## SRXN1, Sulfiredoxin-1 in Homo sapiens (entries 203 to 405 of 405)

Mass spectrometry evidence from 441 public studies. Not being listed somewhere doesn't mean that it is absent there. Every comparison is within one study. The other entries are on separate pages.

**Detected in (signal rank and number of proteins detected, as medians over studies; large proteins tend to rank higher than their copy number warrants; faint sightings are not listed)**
renal proximal tubular epithelial cells — no. 3900 of 6400 (1 study)
HaCaT cells (Homo sapiens with Human alphaherpesvirus 1) — no. 3700 of 5800 (1 study)
SK-MEL-28 cells — no. 5100 of 11000 (1 study)
cultured breast cell line — no. 4100 of 6900 (1 study)
substantia nigra — no. 3600 of 5200 (1 study)
SNU-C5 cells (Homo sapiens with Escherichia coli) — no. 4700 of 9100 (1 study)
Jurkat cells — no. 4300 of 7500 (3 studies, 4000 to 4500)
NCI-H1568 cells — no. 4200 of 7200 (1 study)
LM2 cells — no. 4300 of 7400 (1 study)
SW1990 cells — no. 4200 of 7000 (1 study)
vertebra bone marrow — no. 3700 of 5400 (1 study)
glioblastoma cells — no. 4300 of 7200 (3 studies, 3700 to 4400)
cancer-associated fibroblasts — no. 4100 of 6700 (2 studies, 3500 to 4800)
HPAC cells — no. 3900 of 6100 (1 study)
induced pluripotent stem cells — no. 4500 of 7900 (6 studies, 3000 to 6600)
MRC-5 cells (Homo sapiens with Simian adenovirus Y25 with Severe acute respiratory syndrome coronavirus 2) — no. 3900 of 5900 (1 study)
PANC-1 cells — no. 4300 of 7200 (4 studies, 3600 to 5300)
A375R cells — no. 3800 of 5600 (1 study)
pelvis bone marrow — no. 3800 of 5500 (1 study)
LS180 cells — no. 5300 of 11000 (1 study)
SNU-C5 cells — no. 4600 of 8000 (1 study)
urothelial cells — no. 4400 of 7500 (1 study)
urothelial cells (Homo sapiens with BK polyomavirus) — no. 4400 of 7500 (1 study)
HEL92.1.7 cells — no. 3900 of 5800 (1 study)
SK-N-BE(2) cells — no. 4500 of 7600 (1 study)
endothelial colony forming cells — no. 4700 of 8300 (1 study)
iPSC-derived macrophages — no. 4900 of 9100 (1 study)
microglia — no. 4400 of 7200 (1 study)
MD55A3 cells — no. 4500 of 7700 (1 study)
PSN1 cells — no. 4900 of 8900 (1 study)
blastocyst — no. 4000 of 5800 (1 study)
iPSC-derived dopaminergic neurons — no. 4900 of 8800 (1 study)
intestinal organoid monolayers (Homo sapiens with microbial community) — no. 4200 of 6300 (1 study)
HUVEC — no. 4300 of 6500 (3 studies, 3000 to 4300)
SNU-423 cells — no. 4300 of 6600 (1 study)
breast tumor — no. 4400 of 6700 (1 study)
lung endothelial cells — no. 4900 of 8500 (1 study)
SH-SY5Y cells — no. 4500 of 7000 (3 studies, 2600 to 4600)
OVCAR-8 cells — no. 4400 of 6600 (1 study)
LS1034 cells — no. 4800 of 7900 (1 study)
MM.1S cells — no. 4500 of 7000 (3 studies, 4200 to 5600)
aortic endothelial cells — no. 5000 of 8600 (1 study)
brain endothelial cells — no. 5000 of 8500 (1 study)
colon organoids — no. 4700 of 7400 (1 study)
kidney endothelial cells — no. 5000 of 8500 (1 study)
medulloblastoma — no. 4900 of 8200 (1 study)
medulloblastoma tumor — no. 5000 of 8300 (1 study)
head and neck squamous cell carcinoma tumor — no. 5300 of 9200 (1 study)
Ramos cells — no. 4500 of 6700 (2 studies, 4400 to 4700)
SW620 cells — no. 4900 of 7900 (1 study)
293T cells (Homo sapiens with Severe acute respiratory syndrome coronavirus 2) — no. 4900 of 7600 (1 study)
organotypic epidermis — no. 4600 of 6700 (1 study)
IMR-90 cells — no. 4900 of 7500 (1 study)
KYSE-270 cells — no. 5100 of 8300 (1 study)
iPSC-derived retinal pigment epithelium — no. 4900 of 7600 (1 study)
SaOS-2 cells — no. 4700 of 7000 (1 study)
TT cells — no. 5100 of 8100 (1 study)
293T cells — no. 5000 of 7600 (1 study)
NCI-H660 cells — no. 5600 of 9500 (1 study)
liver endothelial cells — no. 5300 of 8400 (1 study)
cardiac endothelial cells — no. 5300 of 8400 (1 study)
mesenchymal stem cells — no. 5000 of 7500 (1 study)
JJN-3 cells — no. 5300 of 8400 (1 study)
OPM-2 cells — no. 5200 of 8100 (1 study)
blood outgrowth endothelial cells — no. 5300 of 8300 (1 study)
cultured cancer cells — no. 5300 of 8300 (1 study)
HMy2.C1R cells — no. 5200 of 7700 (1 study)
1321N1 cells — no. 6300 of 11000 (1 study)
kidney tubular epithelial cells — no. 6300 of 9200 (1 study)
MDA-MB-468 cells — no. 7000 of 11000 (1 study)

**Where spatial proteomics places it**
cytosol — U2OS cells, HEK293 cells, SGBS adipocytes, SGBS preadipocytes, A549 cells

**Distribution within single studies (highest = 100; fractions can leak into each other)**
HCC38 cells 100, T47D cells 43, BT-20 cells 40, CAL-51 cells 40, down to SUM149PT cells 26
MDA-MB-231 cells 100, SUM185PE cells 94, MDA-MB-468 cells 94, HCC1937 cells 79, down to HCC2157 cells 56
SK-MEL-3 cells 100, SH-4 cells 43, RPMI-7951 cells 28, G-361 cells 23, down to SK-MEL-1 cells 16
TANOUE cells 100, MN-60 cells 75, MHH-CALL-2 cells 67, A3 cells 62, down to PF-382 cells 8
CAL-33 cells 100, SK-N-AS cells 42, HEK293T cells 27, Jurkat cells 6
stromal vascular fraction 100, adipocytes 26
HuH-1 cells 100, HuH-6 cells 29, HepG2 cells 13, SNU-387 cells 9, down to Hep3B cells 2
NCI-H2030 cells 100, MCF7 cells 91, A431 cells 90, NCI-H1975 cells 85, down to K562 cells 15
AsPC-1 cells 100, PANC-1 cells 53, HPAC cells 46, MIA PaCa-2 cells 45, down to Panc 10.05 cells 14
HuH-1 cells 100, Huh-6 cells 29, HepG2 cells 13, SNU-387 cells 9, down to Hep3B cells 2
NCI-H1437 cells culture medium 100, NCI-H1975 cells culture medium 14, NCI-H23 cells culture medium 10
JHOC-5 cells 100, IGROV1 cells 59, ES-2 cells 45, SK-OV-3 cells 44, down to A2780 cells 23
fractions of MDA-MB-231 cells: motile vesicles 100, blebbisomes 67, large extracellular vesicles 46, small extracellular vesicles 23

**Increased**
PeS-9 (4 µM, 48 h) vs DMSO vehicle [human 22Rv1 prostate cancer cells]: quantified only in PeS-9 48 h (n=3)
auranofin vs untreated control [human A375 melanoma cells]: 15-fold (n=3)
riboflavin-deficient vs 1 µM riboflavin medium, 96 h [human A375 melanoma cells]: 2.7-fold (n=5)
riboflavin-deficient vs 1 µM riboflavin medium, 144 h [human A375 melanoma cells]: 2.6-fold (n=5)
CR-1-31-B (10 nM, 36 h) vs DMSO [human A375 melanoma cells]: 1.9-fold (n=4)
CR-1-31-B (10 nM, 36 h) vs DMSO [BRAF-inhibitor-resistant human A375R melanoma cells selected with PLX4032]: 1.6-fold (n=4)
interferon alpha (500 U/mL, 16 h) vs untreated, in eGFP-expressing cells [human A549 cells with doxycycline-induced expression of a V5-tagged protein]: 1.6-fold (n=3)
tubercidin vs DMSO, SARS-CoV infected [human A549-ACE2 cells]: 1.6-fold (n=4)
tubercidin vs DMSO, SARS-CoV-2 infected [human A549-ACE2 cells]: 1.6-fold (n=4)
adrenocortical tumour vs normal adrenal tissue [adrenal gland tissue from children]: 1.9-fold (n=32)
TNFa-mix vs untreated [human Caco-2 cells]: 2.5-fold (n=6)
PCM554 vs control [human colon cancer epithelial cells in culture]: 2.9-fold (n=3)
covalent PIN1 inhibitor CL41 vs DMSO [cultured human cells]: 6.1-fold (n=2)
covalent PIN1 inhibitor CL71 vs DMSO [cultured human cells]: 4.9-fold (n=2)
covalent PIN1 inhibitor CL74 vs DMSO [cultured human cells]: 4.3-fold (n=2)
orthochromatic stage vs polychromatophilic stage [FACS-sorted erythroid cells from in vitro differentiation of human CD34+ hematopoietic stem and progenitor cells]: 1.6-fold (n=4)
5 µM FRB44 vs untreated [patient-derived GNS166 glioma stem cells cultured as adherent neural stem cell cultures]: 2.8-fold (n=4)
5 µM FRB56 vs untreated [patient-derived GNS166 glioma stem cells cultured as adherent neural stem cell cultures]: 3.5-fold (n=4)
CDDO-Me vs untreated [parental human NCI-H1299 lung adenocarcinoma cells]: 5.6-fold (n=3)
CDDO-Me vs untreated, in uninduced ZNF746 line [human NCI-H1299 lung adenocarcinoma cells with doxycycline-inducible ZNF746]: 5.4-fold (n=3)
CDDO-Me vs no CDDO-Me, with doxycycline-induced ZNF746 [human NCI-H1299 lung adenocarcinoma cells with doxycycline-inducible ZNF746]: 3.7-fold (n=3)
BRG1 knockout after 8 months vs early time point [human HCT116 colorectal cancer cells]: 1.4-fold (n=2)
auranofin vs untreated control [human HCT116 colorectal carcinoma cells]: 15-fold (n=3)
auxin-induced UPF1 depletion (15 h) vs DMSO [human HCT116 cells with auxin-inducible degron-tagged UPF1]: 1.9-fold (n=5)
auxin-induced UPF1 depletion (18 h) vs DMSO [human HCT116 cells with auxin-inducible degron-tagged UPF1]: 2-fold (n=5)
auxin-induced UPF1 depletion (24 h) vs DMSO [human HCT116 cells with auxin-inducible degron-tagged UPF1]: 2.6-fold (n=4)
hypoxia (1% O2, 1 week) vs normoxia (21% O2) [human HEK293 wild-type cells]: 1.8-fold (n=3)
MLN4924 (2 µM, 24 h) vs DMSO [human HEK293T cells]: 3.2-fold (n=3)
MLN4924 vs DMSO in complete medium [human HEK293T cells]: 3.6-fold (n=4)
MLN4924 vs DMSO in cysteine-free medium [human HEK293T cells]: 5.2-fold (n=4)
0.2 mM CoCl2 (24 h) vs untreated [human HEK293T cells]: 2.1-fold (n=3)
HNF4A DNA-binding domain deletion vs wild type, at day 16 [immature hepatocytes (day 16 of differentiation) derived from human embryonic stem cells]: 2.9-fold (n=4)
acetaminophen vs DMSO vehicle [human HepG2 hepatoma cells]: 1.6-fold (n=3)
elesclomol with CuCl2 vs vehicle (DMSO) [human HT-1080 fibrosarcoma cells]: 2.7-fold (n=3)
RSL3 vs vehicle (DMSO) [human HT-1080 fibrosarcoma cells]: 1.6-fold (n=3)
PHD2 and GSTP1 double knockout vs control [human HT29 colorectal cancer cells]: 2.3-fold (n=3)
10 µM DUBTAC A1 (48 h) vs DMSO [human Huh7 cells]: 2.4-fold (n=3)
10 mM FAC with copper vs untreated [human Huh7 hepatoma cells]: 1.5-fold (n=4)
dengue virus 2 infection vs mock, in empty-vector control cells [human Huh7.5 hepatoma cells transduced with lentivirus]: 2.5-fold (n=5)
replicative senescent vs proliferative, both ATP-supplemented [NP-40-insoluble fraction of human IMR90 lung fibroblasts]: 1.5-fold (n=4)
Inflachromene (5 days) vs untreated [proliferative early-passage human IMR90 lung fibroblasts]: 7.6-fold (n=3)
hydrogen peroxide (2 h, lysed 24 h later) vs untreated [proliferative early-passage human IMR90 lung fibroblasts]: 1.9-fold (n=3)
induced hepatocytes vs iPSCs, both control [induced hepatocytes differentiated from human iPSCs in culture vs human induced pluripotent stem cells]: 2.7-fold (n=5)
day 21 of differentiation vs day 0 iPSCs [human Ff-I01 iPSCs differentiated into hepatocyte-like cells in 2D culture]: 1.8-fold (n=3)
apical-out suspension culture vs Matrigel culture, both in differentiation medium for 6 days [human jejunal enteroids derived from adult stem cells]: 2-fold (n=4)
erdafitinib-resistant vs parental [human JMSU1 bladder cancer cells]: 2-fold (n=3)
10-fold excess cysteine vs complete medium (24 h) [human K562 cells]: 1.5-fold (n=4)
hepatocellular carcinoma tumor vs adjacent non-tumor tissue [liver tissue from patients with hepatocellular carcinoma]: 2.6-fold (n=124)
hepatocellular carcinoma tumor vs adjacent non-tumorous liver [immune cell-depleted cell pellets (tumor, hepatocyte and stromal cells) from liver tissue of patients with hepatocellular carcinoma]: 2.4-fold (n=29)
stimulation (anti-CD3/CD28, IL-12, IL-18, 18 h) vs IL-2 only [IL-2 expanded human MAIT cells isolated from blood and cultured]: 2.1-fold (n=4)
FGF2 (24 h) vs control [human MCF-7 breast cancer cells]: 3.6-fold (n=3)
FGF4 (24 h) vs control [human MCF-7 breast cancer cells]: 3.5-fold (n=3)
long-term estrogen-deprived (LTED) vs parental, both serum-starved and unstimulated [human MCF7 breast cancer cells]: 1.9-fold (n=3)
long-term estrogen-deprived (LTED) cells in their own estrogen-free medium vs parental cells in normal medium [human MCF7 breast cancer cells]: 1.6-fold (n=3)
cisplatin-resistant vs cisplatin-sensitive [human MDA-MB-231 triple-negative breast cancer cells]: 1.8-fold (n=3)
TR-57 (150 nM, 48 h) vs DMSO vehicle [human MDA-MB-231 triple-negative breast cancer cells]: 2.9-fold (n=11)
formalin-fixed paraffin-embedded vs fresh frozen preservation [WHO grade I meningioma tumour tissue from patients]: 4.7-fold (n=8)
ONECUT2 induction with doxycycline vs uninduced [human NCI-H510 small cell lung cancer cells with doxycycline-inducible ONECUT2]: 2-fold (n=4)
doxycycline-induced CDS2 knockout vs DMSO vehicle [human OMM2.5 uveal melanoma cells expressing Cas9 with a doxycycline-inducible CDS2 sgRNA]: 2-fold (n=3)
100 nM carfilzomib (4 h) vs DMSO [human OPM2 multiple myeloma cells]: 1.5-fold (n=3)
3 nM carfilzomib (16 h) vs DMSO [human OPM2 multiple myeloma cells]: 3.5-fold (n=3)
JWJ-01-306 (5 days) vs DMSO [human pancreatic ductal adenocarcinoma cells]: 1.5-fold (n=3)
12 h after enzymatic dissociation vs undissociated monolayer [human induced pluripotent stem cell-derived retinal pigment epithelium monolayers]: 1.6-fold (n=3)
10 µM TBBPA vs DMSO (8 days) [in vitro differentiated human SGBS adipocytes]: 6.5-fold (n=4)
10 µM TBBPS vs DMSO (8 days) [in vitro differentiated human SGBS adipocytes]: 1.5-fold (n=4)
10 µM TCBPA vs DMSO (8 days) [in vitro differentiated human SGBS adipocytes]: 3.1-fold (n=4)
CDDO-Me vs untreated [parental human SH-SY5Y neuroblastoma cells]: 2-fold (n=3)
CDDO-Me vs untreated, in uninduced ZNF746 line [human SH-SY5Y neuroblastoma cells with doxycycline-inducible ZNF746]: 2.5-fold (n=3)
CDDO-Me vs no CDDO-Me, with doxycycline-induced ZNF746 [human SH-SY5Y neuroblastoma cells with doxycycline-inducible ZNF746]: 1.6-fold (n=3)
differentiation for 10 days vs undifferentiated, wild type [human SH-SY5Y neuroblastoma cells]: 1.9-fold (n=3)
10-fold excess cysteine vs complete medium (24 h) [human SKBR3 cells]: 3.3-fold (n=3)
500 nM decitabine vs untreated [human SKOV3-IP1 ovarian cancer cells]: 1.8-fold (n=3)
MZ1-resistant vs parental [human SUM159 breast cancer cells]: 2.1-fold (n=4)
early-onset Alzheimer's disease vs age-matched cognitively unimpaired younger controls [post-mortem middle temporal lobe grey matter from human donors]: 1.7-fold (n=11)
PMA-differentiated M0 macrophages vs undifferentiated THP-1 monocytes [PMA-differentiated human THP-1 macrophages vs human THP-1 cells]: 1.8-fold (n=3)
32 °C vs 37 °C in non-silencing control cells [human U-2 OS osteosarcoma cells]: 1.5-fold (n=4)
32 °C vs 37 °C in CPSF6 knockdown cells [human U-2 OS osteosarcoma cells]: 1.7-fold (n=4)
EL133 vs DMSO [human U2OS cells]: 2.4-fold (n=4)
Bardoxolone vs DMSO [human U2OS cells]: 2.1-fold (n=4)
TBXT-inhibiting DARPin D4 vs control DARPin E3_5, both with non-targeting sgRNA [human UM-Chor1 chordoma cells expressing Cas9]: 1.8-fold (n=3)
TBXT-inhibiting DARPin D4 vs control DARPin E3_5, both with IGFBP3 knockout [human UM-Chor1 chordoma cells expressing Cas9]: 2-fold (n=3)
reconditioning with whole blood vs decellularized [tissue-engineered human veins]: 2-fold (n=15)
100 mM ethanol for 48 h vs untreated [human VL-17A cells (HepG2 derivative overexpressing alcohol dehydrogenase and CYP2E1)]: 2.3-fold (n=5)

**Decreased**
22Rv1 prostate cancer cells vs benign RWPE-1 cells, both in MEM [human 22Rv1 prostate cancer cells vs human RWPE-1 benign prostate epithelial cells]: 1.9-fold (n=3)
actinomycin D + nutlin-3a vs untreated [human A549 lung carcinoma cells (lysate)]: 1.5-fold (n=3)
PR8 wild-type influenza A virus infection vs mock [human A549 cells]: 1.7-fold (n=6)
osteogenic induction for 14 days vs growth medium (day 0), mock control cells [human ASC/TERT1 adipose-derived mesenchymal stem cells carrying an empty vector]: 4.5-fold (n=3)
osteogenic induction for 14 days vs growth medium (day 0), control shRNA cells [human ASC/TERT1 adipose-derived mesenchymal stem cells carrying a control shRNA vector]: 2.6-fold (n=3)
STBD1 siRNA knockdown vs control siRNA [human clear cell renal cell carcinoma (ccRCC) cell line cells]: 1.7-fold (n=3)
Barrett's esophagus vs normal esophagus [esophageal biopsies from humans]: 1.9-fold (n=5)
hydrocortisone (2.75 µM, 48 h) vs vehicle [human H1944 lung adenocarcinoma cells grown after hormone deprivation]: 1.6-fold (n=3)
chronic heat stress 39 °C for 1 day vs 37 °C, Hsp90β knockout [human HEK293T cells]: 1.5-fold (n=3)
venetoclax-azacitidine resistant subline vs parental [human HL-60 acute myeloid leukemia cells]: 1.9-fold (n=4)
day 1 vs day 0 of neuronal differentiation [H9 human embryonic stem cells differentiating into induced neurons by NGN2 induction]: 1.4-fold (n=2)
day 2 vs day 0 of neuronal differentiation [H9 human embryonic stem cells differentiating into induced neurons by NGN2 induction]: 1.5-fold (n=2)
day 4 vs day 0 of neuronal differentiation [H9 human embryonic stem cells differentiating into induced neurons by NGN2 induction]: 2.2-fold (n=2)
day 6 vs day 0 of neuronal differentiation [H9 human embryonic stem cells differentiating into induced neurons by NGN2 induction]: 2.7-fold (n=2); this study has 3 more such comparisons
day 14 of neuronal induction vs undifferentiated iPSCs [human iPSC-derived cells carrying doxycycline-inducible NGN2, cultured feeder-free]: 1.6-fold (n=3)
iPSC 201B7 vs parental dermal fibroblasts [human induced pluripotent stem cells 201B7 vs human dermal fibroblasts HDF1388 in culture]: 2.4-fold (n=3)
co-culture with neural progenitor cells vs spheroids alone [human MCF-7 breast cancer cells FACS-sorted from 3D spheroids]: 1.7-fold (n=4)
radioresistant vs parental (radiosensitive) [human MDA-MB-231 triple-negative breast cancer cells]: 3.8-fold (n=3)
DOT1L inhibitor plus EZH2 inhibitor vs DMSO [human OCI-Ly8 diffuse large B cell lymphoma cells]: 1.7-fold (n=4)
PRLX-93936 (500 nM, 10 h) vs DMSO [human PANC-1 pancreatic cancer cells]: 1.8-fold (n=3)
RMC-7977 (168 h) vs DMSO [human PANC-1 pancreatic cancer cells]: 1.7-fold (n=3)
MVA infection (12 h) vs mock-infected (12 h) [PMA-differentiated human THP-1 macrophages]: 1.3-fold (n=2)
MVA infection with cytosine arabinoside (12 h) vs mock-infected (12 h) [PMA-differentiated human THP-1 macrophages]: 1.3-fold (n=2)

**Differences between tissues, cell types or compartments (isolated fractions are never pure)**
primary adipocytes vs stromal vascular fraction [Homo sapiens]: 3.8-fold lower (n=7)
HCT116 vs HCT15 cells, both with BSA vehicle [Homo sapiens]: 1.7-fold higher (n=6)
HepG2 cells vs PH5CH hepatocytes [Homo sapiens]: 2.2-fold higher (n=3)
Huh-7 Lunet hepatoma cells vs HEK293 cells [Homo sapiens]: 1.7-fold higher (n=4)
MoVes vs small EVs [extracellular vesicles from human MDA-MB-231 breast cancer cells]: 4.5-fold higher (n=3)
PC3 vs 22RV1 cells, both vehicle controls in full medium [Homo sapiens]: 1.8-fold lower (n=2)
skull vs pelvis [Homo sapiens]: 1.5-fold higher (n=15)

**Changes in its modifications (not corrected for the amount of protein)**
S32 phosphorylation (Q9BYN0): cisplatin for 24 h vs untreated, V5-CT45 cells [human OVCAR5 ovarian cancer cells]: 1.7-fold lower (n=4)
T133 phosphorylation (Q9BYN0): USP7 inhibitor (4 h) vs untreated [human retinal pigment epithelial cells]: 2.1-fold higher (n=2)
T133 phosphorylation (Q9BYN0): okadaic acid vs untreated [human retinal pigment epithelial cells]: 1.7-fold higher (n=3)
T8 phosphorylation (Q9BYN0): Prostetin (250 nM, 1 h) vs DMSO, both stimulated with bFGF [human D425 medulloblastoma cells]: 2-fold lower (n=3)
T8 phosphorylation (Q9BYN0): USP7 inhibitor (4 h) vs untreated [human retinal pigment epithelial cells]: 1.5-fold higher (n=2)
T8 phosphorylation (Q9BYN0): okadaic acid vs untreated [human retinal pigment epithelial cells]: 5.2-fold higher (n=3)